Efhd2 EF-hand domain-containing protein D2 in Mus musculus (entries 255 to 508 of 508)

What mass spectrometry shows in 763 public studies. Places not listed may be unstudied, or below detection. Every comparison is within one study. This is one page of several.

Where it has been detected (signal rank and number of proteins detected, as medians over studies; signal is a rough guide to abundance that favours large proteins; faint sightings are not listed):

- skeletal muscle  no. 1800 of 3800 (7 studies, 720 to 2500)
- heart left ventricle  no. 1900 of 4200 (3 studies, 1200 to 2100)
- ovary  no. 2400 of 6900 (2 studies, 1800 to 3000)
- tibialis anterior muscle  no. 1600 of 3000 (1 study)
- muscle stem cells  no. 2200 of 5900 (2 studies, 540 to 3900)
- ML-1 cells  no. 2400 of 7000 (1 study)
- bone marrow-derived dendritic cells (Mus musculus with Murine coronavirus)  no. 1500 of 2600 (1 study)
- spermatogonia  no. 2300 of 5900 (2 studies)
- MPC3 cells  no. 1500 of 2500 (1 study)
- embryonic fibroblasts  no. 2200 of 5500 (21 studies, middle half 1800 to 2600)
- NSC-34 cells  no. 2400 of 6300 (1 study)
- muscle satellite cells  no. 1600 of 2700 (1 study)
- sublingual gland  no. 1900 of 3900 (1 study)
- CLU177 cells  no. 2000 of 4100 (1 study)
- rectus femoris muscle  no. 1600 of 2700 (1 study)
- posterior presomitic mesoderm  no. 2700 of 7400 (1 study)
- pancreatic beta cells  no. 1600 of 2700 (2 studies, 500 to 2800)
- anterior presomitic mesoderm  no. 2700 of 7500 (1 study)
- fetal liver HSPCs  no. 2000 of 3800 (1 study)
- gastruloids  no. 2300 of 5000 (1 study)
- embryo  no. 2500 of 5700 (1 study)
- somites  no. 2900 of 7500 (1 study)
- B16-F10 cells  no. 2900 of 7400 (1 study)
- brown adipose tissue  no. 2300 of 4700 (7 studies, 1300 to 2600)
- round spermatids  no. 2700 of 6100 (2 studies, 2000 to 3400)
- primary myoblasts  no. 2700 of 6000 (1 study)
- cortical neurons  no. 2600 of 5500 (7 studies, 750 to 3200)
- B16 cells  no. 2600 of 5600 (1 study)
- lineage-negative bone marrow cells  no. 2200 of 4000 (1 study)
- muscle-tendon junction  no. 2000 of 3400 (1 study)
- activated CD4+ T cells  no. 2400 of 4600 (2 studies, 2300 to 2500)
- Pfa1 embryonic fibroblasts  no. 1800 of 2800 (1 study)
- granulosa cells  no. 2000 of 3200 (1 study)
- reprogrammed hepatocytes  no. 2200 of 3800 (1 study)
- submandibular gland  no. 2200 of 3900 (1 study)
- cortical neurons (Mus musculus with West Nile virus)  no. 2500 of 4800 (1 study)
- embryonic stem cells  no. 2700 of 5300 (18 studies, middle half 2300 to 3300)
- morula  no. 2200 of 3300 (1 study)
- iKras PDAC cells  no. 2800 of 5100 (1 study)
- quadriceps muscle  no. 2600 of 4200 (2 studies, 1900 to 3300)
- liver endothelial cells  no. 2600 of 4100 (1 study)
- tendon  no. 2400 of 3600 (1 study)
- retinal progenitor cells  no. 2800 of 4700 (1 study)
- MIN6 cells  no. 3000 of 5600 (2 studies, 1800 to 4300)
- gastrocnemius muscle  no. 2800 of 4700 (2 studies, 2300 to 3300)
- bEnd.3 cells  no. 3000 of 5300 (2 studies, 2800 to 3200)
- primary neurons  no. 4000 of 9200 (1 study)
- CGR8 cells  no. 3700 of 6000 (1 study)
- lung adenocarcinoma cells  no. 3700 of 5500 (1 study)
- hippocampal graft (Homo sapiens with Mus musculus)  no. 5200 of 7600 (1 study)

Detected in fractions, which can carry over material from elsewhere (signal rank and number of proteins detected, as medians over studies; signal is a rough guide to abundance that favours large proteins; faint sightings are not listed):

- liver, extracellular matrix  no. 120 of 2800 (1 study)
- splenic dendritic cells, plasma membrane  no. 110 of 1400 (1 study)
- bone marrow, cytoplasm  no. 300 of 7300 (1 study)
- cerebral cortex, cytosol  no. 360 of 8200 (1 study)
- splenic dendritic cells, intracellular compartment  no. 160 of 1500 (1 study)
- C2C12 cells, nucleus  no. 320 of 5800 (1 study)
- mesothelial cells, cytosol  no. 280 of 4200 (1 study)
- gonadal white adipocytes, culture medium  no. 370 of 6900 (1 study)
- bone marrow neutrophils, neutrophil extracellular traps (Mus musculus with SFTS virus)  no. 290 of 4200 (1 study)
- spleen macrophages, culture medium  no. 80 of 280 (1 study)
- cortical cultures, culture medium (Mus musculus with Human alphaherpesvirus 1)  no. 250 of 2600 (1 study)
- striatum, synaptosomes  no. 460 of 7800 (1 study)
- bone marrow neutrophils, neutrophil extracellular traps  no. 360 of 4600 (1 study)
- iKras PDAC cells, OOPS organic phase  no. 280 of 2600 (1 study)
- cerebral cortex, synaptic fraction  no. 220 of 1700 (1 study)
- cerebral cortex, synaptosomes  no. 520 of 8100 (1 study)
- pancreas, peptide fraction (molecular weight cut-off filtrate)  no. 130 of 510 (1 study)
- striatum synaptosomes, synaptosomes  no. 310 of 2500 (1 study)
- striatum, crude synaptosomes  no. 180 of 830 (1 study)
- hippocampus, cytosol  no. 550 of 7800 (1 study)
- cortical cultures, culture medium  no. 310 of 2500 (1 study)
- hippocampus, synaptosomes  no. 410 of 4000 (4 studies, 340 to 970)
- astrocytes, culture medium  no. 400 of 3400 (1 study)
- T-cell blasts, T-cell immunological synaptosomes  no. 400 of 3300 (1 study)
- cytotoxic T cells, culture medium  no. 230 of 1000 (1 study)
- brain, synaptoneurosomes  no. 480 of 4300 (1 study)
- hippocampus, soluble fraction  no. 280 of 1500 (1 study)
- bone marrow-derived macrophages, culture medium  no. 260 of 1200 (1 study)
- heart, decellularized extracellular matrix  no. 380 of 2600 (1 study)
- brain microvessels, microvascular fragments  no. 720 of 9100 (1 study)
- lung, nuclear extract  no. 650 of 7400 (1 study)
- brain, mitochondria  no. 400 of 2700 (2 studies, 390 to 400)
- frontal cortex, synaptosomes  no. 400 of 2800 (1 study)
- bone marrow, membranes  no. 740 of 8500 (1 study)
- synaptosomes  no. 460 of 3000 (1 study)
- brain, extracellular vesicles  no. 340 of 1600 (2 studies, 320 to 370)
- MH-S cells, extracellular vesicles  no. 570 of 4300 (1 study)
- cerebral cortex, synaptoneurosomes  no. 670 of 5500 (2 studies, 430 to 900)
- pancreas, soluble fraction  no. 610 of 4000 (1 study)
- embryonic stem cells, acid-extracted histones  no. 340 of 1200 (1 study)
- liver, mitochondria  no. 460 of 2000 (1 study)
- kidney, nuclear extract  no. 910 of 7200 (1 study)
- inferior colliculus, synaptosome-enriched P2 fraction  no. 810 of 4700 (1 study)
- lung, soluble fraction  no. 510 of 1900 (1 study)
- dental epithelium, nucleus  no. 540 of 2000 (1 study)
- striatum, synaptic membranes  no. 610 of 2400 (1 study)
- brain, synaptic vesicles  no. 700 of 3100 (1 study)
- liver, post-nuclear supernatant  no. 800 of 3800 (1 study)
- hippocampus, P2 membrane fraction  no. 730 of 2900 (1 study)
- hippocampus, FACS-sorted mossy fiber synaptosomes  no. 680 of 2400 (1 study)
- E0771 LM2 cells, plasma membrane  no. 820 of 3300 (1 study)
- cancer-associated fibroblasts, culture medium  no. 830 of 3400 (1 study)
- T-cell blasts, exosomes  no. 860 of 3100 (1 study)
- liver, nuclear extract  no. 1300 of 6500 (1 study)
- small intestinal epithelial cells, membranes  no. 1400 of 6400 (1 study)
- mesothelial cells, membranes  no. 1400 of 6000 (1 study)
- liver, cytoplasm  no. 1700 of 6600 (1 study)

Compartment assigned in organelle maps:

- cytosol  RAW264.7 cells
- actin-binding proteins (UniProt gives membrane raft)  cortical neurons
- cytoplasm  liver

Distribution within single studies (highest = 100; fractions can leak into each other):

- right atrium 100, left atrium 79, right ventricle 20, left ventricle 11
- podocytes 100, mesangial cells 88, glomerular endothelial cells 19
- brain 100, liver 26, kidney 19
- spleen 100, lung 75, thymus 70, kidney 4
- microglia 100, cultured microglia 97, BV-2 cells 28
- brain 100, liver 27, kidney 20
- brain 100, stomach 57, small intestine 43, liver 32, down to lung 16
- dorsal spinal cord 100, sciatic nerve 22, paw skin 21, dorsal root ganglion 17
- fractions of neural stem cells: cytosol 100, whole 72, nucleus 35
- striatum 100, frontal cortex 96, tectum 71, olfactory bulb 58, down to septum 48
- fractions of 4T1 cells: blebbisomes 100, motile vesicles 58, large extracellular vesicles 47, 2800 g pellet 35, down to small extracellular vesicles 24

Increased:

- primary B cells from mouse lymph nodes, activated in culture; LPS + IL-4 stimulation vs naive: 1.8x (n=3)
- primary B cells from mouse lymph nodes; activated vs naive: 1.9x (n=3)
- CD19+ B cells sorted from lymph nodes of adult C57BL/6 mice; LPS and IL-4 (24 h) vs naive: 1.5x (n=3)
- B cells purified from lymph nodes of adult C57BL/6 mice; anti-CD40 + IL-4 (40 h) vs naive: 1.9x (n=3)
- B cells purified from lymph nodes of adult C57BL/6 mice; anti-IgM (40 h) vs naive: 1.9x (n=3)
- B cells purified from lymph nodes of adult C57BL/6 mice; anti-IgM + anti-CD40 (40 h) vs naive: 1.7x (n=3)
- B cells purified from lymph nodes of adult C57BL/6 mice; anti-IgM + anti-CD40 + IL-4 (40 h) vs naive: 2.8x (n=3)
- B cells purified from lymph nodes of adult C57BL/6 mice; anti-IgM + IL-4 (40 h) vs naive: 2.6x (n=3)
- membrane fraction of bone marrow cells from INR leukemic mice co-cultured with bone marrow endothelial cells; Compound 27 Elovl1 inhibitor (7 days) vs vehicle: 1.7x (n=3)
- bone marrow-derived macrophages from C57BL/6 mice differentiated in culture with M-CSF; PGN4.9 nanoadjuvant vs no nanoadjuvant, in IL-4-polarised macrophages: 2x (n=3)
- brain of mice; aged vs postnatal day 25: 4.2x (n=3)
- brain of C57BL/6J mice; 4 weeks vs 1 week of age: 3.5x (n=9)
- interscapular brown adipose tissue of mice; high-fat diet vs normal chow diet: 1.4x (n=4)
- brown adipose tissue of mice; Emc3 knockout vs floxed control: 1.6x (n=3)
- isolated colonic epithelial cells of mice; epithelial Dhps deletion vs floxed control, both infected with Citrobacter rodentium: 1.8x (n=3)
- distal colon of mice; treated vs untreated: 1.6x (n=8)
- epididymal visceral white adipose tissue of mice; 8 weeks high-fat diet vs 8 weeks regular chow: 3.3x (n=5)
- epididymal visceral white adipose tissue of mice; 4 weeks high-fat diet then 4 weeks chow vs 8 weeks regular chow: 3.3x (n=5)
- hearts of 26-day-old Bud23 fl/fl mice; Bud23 knockout (Mck-Cre) vs Cre-negative littermate control: 4.8x (n=3)
- heart tissue of mice; heterozygous Chchd10 mutant knock-in vs wild type: 3.2x (n=4)
- heart of young mice; cardiac-specific Cox10 knockout vs wild type: 2.4x (n=5)
- heart tissue of mice; Barth syndrome model vs wild type, both given solvent: 5.5x (n=3)
- hearts of mice; AAV wild-type Rbm20 vs PBS, in wild-type mice: 2.2x (n=4)
- hearts of mice; Rbm20-R636Q homozygous (DCM) vs wild type, both given PBS: 1.4x (n=4)
- heart of mice fed regular chow or nicotinamide riboside chow; Taz knockout vs wild type, both on regular chow: 1.8x (n=6)
- NP-40 soluble fraction of left ventricles of 14-17 week old mice; Rbm20 P635L knock-in vs wild type: 1.5x (n=6)
- left ventricular heart tissue of mice with cardiomyocyte-selective Rhot1/2 deletion or controls; cardiomyocyte Rhot1/2 knockout vs control, at 4 weeks of age: 1.3x (n=6)
- primary hepatocytes isolated from mouse liver, cultured; Lrrc58 siRNA A vs scramble siRNA: 1.3x (n=5)
- neutrophils differentiated from mouse Hoxb8 cells for 4 days vs mouse Hoxb8 cell-derived progenitors, before differentiation; day 4 neutrophils vs day 0 progenitors, control cells: 3.1x (n=3)
- immortalized bone-marrow-derived macrophages from mice; transfected Kdo2-lipid A (1 ng/mL, 24 h) vs untreated: 1.6x (n=3)
- kidney of adult mice; unilateral ureteral obstruction vs sham operation: 22x (n=5)
- kidney of male mice; ischemia-reperfusion injury vs sham, both on control diet: 1.7x (n=3)
- kidney of male mice; ischemia-reperfusion injury vs sham, both on methionine-deprived diet: 1.6x (n=3)
- kidney of mice with hepatocyte-specific Uox deletion and control mice; liver-specific Uox knockout vs control: 2.2x (n=6)
- whole lenses of postnatal day 30 C57BL/6J mice vs whole lenses of postnatal day 1 C57BL/6J mice; postnatal day 30 vs postnatal day 1, wild type: 2.8x (n=3)
- liver of C57BL/6N-background mice; Apc/Smad4 intestinal cancer cachexia vs wild-type littermates, females: 1.3x (n=2)
- liver of C57BL/6N-background mice; Apc/Smad4 intestinal cancer cachexia vs wild-type littermates, males: 1.4x (n=2)
- livers of adult female mice after 24 h fasting; hepatocyte Tsc1 knockout with RagA GTP vs wild type: 1.5x (n=4)
- liver of Ldlr-deficient mice; high-fat diet vs regular chow diet, 6 months: 1.6x (n=6)
- cytoplasmic fraction of livers from 3-month-old C57BL/6 mice; hepatocyte-specific Atg7 knockout vs control: 2.3x
- lung tissue of mice; bleomycin vs saline, in Vcan heterozygous mice: 2.2x (n=3)
- quiescent primary lung fibroblasts from mice, grown to confluence in culture; 450 mOsm/l medium vs 350 mOsm/l control, both at 37 °C: 1.3x (n=2)
- quiescent primary lung fibroblasts from mice, grown to confluence in culture; 32 °C vs 37 °C, both in 350 mOsm/l medium: 1.7x (n=2)
- neural retina of mice at postnatal day 18; rd10 (vehicle-treated) vs normal C57BL/6J: 1.5x (n=4)
- NIH3T3 mouse fibroblast stable clones expressing human Erk1; Erk1 R84H vs wild-type Erk1, day 3: 1.6x (n=3)
- pancreas of mice; cerulein-induced acute pancreatitis vs sham: 1.5x (n=6)
- primary hepatocytes isolated from liver of adult male C57BL/6NTac mice and 2D-cultured vs liver of adult male C57BL/6NTac mice; 24 h 2D culture of primary hepatocytes vs whole liver: 1.5x (n=8)
- phagosomes isolated from RAW264.7 mouse macrophages; IFN-γ activation vs resting: 2.8x (n=3)
- sorted blood reticulocytes of mice; Ube2h conditional knockout (Vav1-Cre) vs wild type: 1.6x (n=3)
- sorted blood reticulocytes of mice; Maea conditional knockout (Vav1-Cre) vs wild type: 1.6x (n=2)
- retinas of young adult C57BL/6J mice raised in the dark until P28 then in cyclic light; rd10 retinal degeneration vs wild type: 1.8x (n=6)
- right ventricle of mice; Pkp2 conditional knockout vs control: 1.7x (n=5)
- skin of mice; skin incision vs sham: 1.6x (n=3)
- back skin of adult mice; imiquimod with vehicle gel vs vehicle gel only: 2.8x (n=6)
- flow-sorted splenic CD4+ T cells from Plasmodium chabaudi-infected mice at day 6 of infection; activated (CD11a-positive) vs control (CD11a-negative) CD4+ T cells, in wild-type mice: 1.6x (n=3)
- tears of adult male mice; corneal abrasion (18 h) vs basal, in Pax6+/- mutant mice: 2.1x (n=5)
- testis of six-week-old male C57 mice; NHWD870 (4 mg/kg, 3 weeks) vs untreated: 1.4x (n=3)
- visceral white adipose tissue of adult male C57BL/6 mice; high-fat diet vs control diet: 2.1x (n=6)

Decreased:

- conditioned medium of lethally irradiated mouse 3T3-J2 fibroblast feeder cells; low-quality vs standard-quality feeder layer, medium at 16 h: 2.1x (n=3)
- aorta of Ldlr-deficient mice; high-fat diet vs regular chow diet, 6 months: 6.4x (n=4)
- splenic CD23+ B cells from mice, purified and stimulated in vitro; TLR9 ligand added vs none, in wild-type B cells stimulated with anti-IgM and anti-CD40: 1.5x (n=4)
- splenic CD23+ B cells from mice, purified and stimulated in vitro; TLR9 ligand added vs none, in Rock1 knockout B cells stimulated with anti-IgM and anti-CD40: 1.4x (n=4)
- EpCAM+ colonic epithelial cells sorted from distal colon of C57BL/6 mice; wild-type C. rodentium-attached cells (6 dpi) vs uninfected: 2.3x (n=3)
- EpCAM+ colonic epithelial cells sorted from distal colon of C57BL/6 mice; CRM12 C. rodentium-attached cells (6 dpi) vs uninfected: 2.2x (n=3)
- mouse embryonic fibroblasts and early iPSC colonies during reprogramming with Yamanaka factors; CYLD-deficient vs wild-type, day 4 of reprogramming: 2.2x (n=3)
- mouse E14Tg2a embryonic stem cells; serum/LIF steady state vs 2iL ground state: 2.5x (n=3)
- mouse E14Tg2a embryonic stem cells; 2iL to serum/LIF for 1 day vs 2iL: 1.6x (n=3)
- mouse E14Tg2a embryonic stem cells; 2iL to serum/LIF for 3 days vs 2iL: 1.9x (n=3)
- female 1.8 XX mouse embryonic stem cells; XO vs XX wild type: 2x (n=6)
- liver of male C57BL/6 mice; NPLC0393 vs no NPLC0393, both with CCl4: 1.4x (n=3)
- YFP-high sorted Purkinje neurons of mice; Mfn2 knockout vs control, at 8 weeks: 1.7x (n=3)
- serum-free conditioned medium of mouse RAW264.7 macrophage cells; DMXAA (4 h) vs DMSO: 1.6x (n=3)
- back skin of adult mice; zileuton vs vehicle gel, both with imiquimod: 1.7x (n=6)
- back skin of adult mice; cligosiban vs vehicle gel, both with imiquimod: 1.6x (n=6)
- striatum of mice; R6/2 vs non-carrier, both with astrocyte-targeted ZFP: 4x (n=3)
- synaptic membrane fraction from striatum of mice; glutamatergic neuron-specific Fbxo7 knockout vs wild type: 2.5x (n=3)
- superior mesenteric artery of 14-week-old mice; smooth muscle-specific LRP1 knockout vs wild type: 2.3x (n=4)

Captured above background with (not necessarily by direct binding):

- streptavidin pull-downs of biotinylated proteins from cortex of adult mice with astrocyte-specific AAV expression; astrocyte TurboID pull-down vs tdTomato control pull-down, both PBS-injected: 9.6x (n=3)
- streptavidin pull-downs of biotinylated proteins from cortex of adult mice with astrocyte-specific AAV expression; astrocyte TurboID pull-down vs tdTomato control pull-down, both LPS-injected: 17x (n=3)
- streptavidin pull-downs from cortex of adult mice; Aldh1l1-TurboID astrocyte pull-down vs no-TurboID control pull-down: 3.1x (n=5)
- streptavidin pull-downs from cortex of adult mice; Camk2a-TurboID neuron pull-down vs no-TurboID control pull-down: 5.7x (n=3)
- anti-FLAG pull-downs from DKO_0 mouse embryonic stem cells lacking Dnmt3a/3b after Dnmt1 knockdown reversal; Uhrf1-FLAG pull-down vs untagged control: quantified only in Uhrf1-FLAG (n=3)
- streptavidin pull-downs of TurboID-biotinylated proteins from hippocampus-cortex of adult C57BL/6J mice expressing TurboID in neurons after 5 days of biotin in drinking water; BIN1 isoform 1-TurboID vs cytosolic TurboID proximity labeling: 2.3x (n=9)
- chromatin immunoprecipitates from formaldehyde-crosslinked kidney of C57BL/6N mice; CLOCK pull-down vs IgG control, ZT4: quantified only in CLOCK ZT4 (n=4)
- anti-EED pull-downs from mouse trophoblast stem cells; EED pull-down from wild-type vs Eed knockout cells: 3.1x (n=3)

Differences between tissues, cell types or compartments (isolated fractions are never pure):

- extracellular vesicles from mouse 4T1 breast cancer cells; MoVes vs small EVs: 2.7x higher (n=3)
- Mus musculus brain; MDVs vs parental mitochondria, PINK1 knockout: 2.3x higher (n=3)
- Mus musculus; brain capillary fraction vs whole brain lysate: 2.6x lower (n=4)
- Mus musculus; isolated brain endothelial cells vs full brain tissue: 5.8x lower (n=4)
- Mus musculus; cerebellum vs frontal cortex: 1.8x lower (n=8)
- Mus musculus; GFP-positive interneurons vs GFP-negative cells, both from sham mice: 6.5x lower (n=6)
- Mus musculus; GFP-positive interneurons vs GFP-negative cells, both sham: 7.7x lower (n=6)
- Mus musculus; cTECs vs mTECs: 2x lower (n=3)
- Mus musculus; dorsal spinal cord vs dorsal root ganglia: 6x higher (n=6)
- FACS-sorted cells from mouse embryonic stem cell-derived gastruloids; BFP-positive vs reporter-negative cells: 1.9x lower (n=3)
- Mus musculus; hippocampus vs cerebral cortex: 1.9x lower (n=16)
- Mus musculus; kidney vs brain: 5.2x lower (n=2)
- Mus musculus nuclear extract; kidney vs liver, ZT4: 1.6x higher (n=3)
- Mus musculus; abscess vs cortex, 4 days post infection: 2.8x higher (n=3)
- heart tissue of mice; left atrium vs left ventricle: 6.4x higher (n=3)
- hepatocytes sorted by CD73 and E-cadherin from mouse liver; lobule layer 8 vs lobule layer 1: 1.9x lower (n=5)
- Mus musculus; liver vs kidney: 1.7x lower (n=4)
- Mus musculus; liver vs brain: 3.8x lower (n=2)
- Mus musculus; liver vs brain: 3.7x lower (n=2)
- Mus musculus; lung vs kidney: 15x higher (n=3)
- Mus musculus nuclear extract; lung vs liver, ZT7: 2.6x higher (n=3)
- Mus musculus; mesangial cells vs endothelial cells: 4.3x higher (n=5)
- mouse neural stem cells; nucleus vs whole cell input: 2.1x lower (n=4)
- mouse neural stem cells; nucleus vs cytosol: 3x lower (n=4)
- Mus musculus; sorted mast cells vs total peritoneal exudate cells: 1.9x lower (n=6)
- Mus musculus; pDC vs cDC1: 3.4x lower (n=4)
- Mus musculus; pDC vs cDC2: 2.8x lower (n=4)
- Mus musculus; podocytes vs endothelial cells: 5.3x higher (n=5)
- heart tissue of mice; right atrium vs right ventricle: 4.9x higher (n=3)
- Mus musculus T-cell blasts; TIS vs parental cell lysate: 9.1x higher (n=3)
- Mus musculus T-cell blasts; exosomes vs parental cell lysate: 4.3x higher (n=3)
- Mus musculus T-cell blasts; TIS vs parental cell lysate: 5.8x higher (n=3)
- Mus musculus T-cell blasts; CD8+ vs CD4+ T-cell blast lysate: 2.1x higher (n=3)
- Mus musculus; thymus vs spleen: 1.6x lower (n=3)

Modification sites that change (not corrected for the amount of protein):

- S74 phosphorylation (Q9D8Y0): mouse 3T3-L1 adipocytes differentiated in culture; insulin (100 nM, 10 min) vs no insulin, in dexamethasone-treated cells: 1.7x higher (n=4)
- S74 phosphorylation (Q9D8Y0): mouse 3T3-L1 adipocytes differentiated in culture; TNF vs untreated, both insulin-stimulated: 2.4x higher (n=4)
- S74 phosphorylation (Q9D8Y0): mouse 3T3-L1 adipocytes differentiated in culture; TNF vs untreated, both unstimulated: 3.7x higher (n=4)
- S74 phosphorylation (Q9D8Y0): ULK1/ULK2 double knockout mouse embryonic fibroblasts; HBSS starvation (1 h) vs fed DMEM, in ULK1-re-expressing cells: 1.8x lower (n=5)
- S74 phosphorylation (Q9D8Y0): mouse embryonic stem cells (E14TG2a) differentiated towards epiblast-like cells; 72 h of epiblast-like cell induction vs untreated: 2.9x lower (n=4)
- S74 phosphorylation (Q9D8Y0): left ventricle tissue of adult mice; enalapril and metoprolol vs saline, in sham-operated mice: 1.9x higher (n=6)
- S74 phosphorylation (Q9D8Y0): cultured hippocampal neurons from mouse embryos (DIV21); high KCl (56 mM, 5 min) vs low KCl (5.6 mM, 5 min): 1.6x lower (n=4)
- S74 phosphorylation (Q9D8Y0): mouse NIH3T3 cell clones stably expressing human Erk1; day 3 vs day 1 after plating, wild-type Erk1: 3.8x lower (n=3)
- S74 phosphorylation (Q9D8Y0): mouse NIH3T3 cell clones stably expressing human Erk1; day 3 vs day 1 after plating, Erk1 R84H: 6.4x lower (n=3)
- S74 phosphorylation (Q9D8Y0): mouse NMuMG mammary epithelial cells stably expressing the indicated construct; Fgfr2 lacking exon 18 overexpression vs GFP: 1.6x higher (n=4)
- S74 phosphorylation (Q9D8Y0): mouse NMuMG mammary epithelial cells stably expressing the indicated construct; Fgfr2 lacking exon 18 fused to Bicc1 vs full-length Fgfr2 fused to Bicc1: 1.7x higher (n=3)
- S76 phosphorylation (Q9D8Y0): mouse 3T3-L1 adipocytes differentiated in culture; TNF vs untreated, both unstimulated: 2.3x higher (n=4)
- S76 phosphorylation (Q9D8Y0): liver of adult male fasted mice with inducible hepatocyte-specific Lkb1 deletion or Cre-negative Lkb1 flox littermate controls; hepatocyte Lkb1 knockout vs wild type, fasted: quantified only in Lkb1 KO fasted (n=4)